**Lactobionic acid**

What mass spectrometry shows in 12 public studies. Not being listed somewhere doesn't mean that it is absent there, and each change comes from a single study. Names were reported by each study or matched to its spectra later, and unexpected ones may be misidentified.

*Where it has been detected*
feces (Homo sapiens)  2 studies
inflorescence (Arabidopsis thaliana)  1 study
leaf (Arabidopsis thaliana)  1 study
root (Arabidopsis thaliana)  1 study
blood plasma (Bos taurus)  1 study
uterine fluid (Bos taurus)  1 study
rectal tumor (Homo sapiens)  1 study
urine (Homo sapiens)  1 study
blood plasma (Mus musculus)  1 study
cecal contents (Mus musculus)  1 study
cecal contents (Mus musculus with Clostridioides difficile)  1 study
liver (Mus musculus)  1 study
cecum (Mus musculus with Escherichia coli)  1 study
cecum (Mus musculus)  1 study
whole plant (Oryza sativa)  1 study

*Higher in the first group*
blood plasma of non-obese diabetic (NOD) mice; type 1 diabetes (hyperglycemic) vs non-diabetic: 1.7× (n=30)
uterine fluid of Holstein dairy cows; cows with metritis vs matched cows without metritis, on the day of metritis diagnosis: 1.7× (n=52)

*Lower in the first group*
cecal content of cefoperazone-treated adult C57BL/6 mice; 30 h after C. difficile challenge vs before challenge: 3.8× (n=7)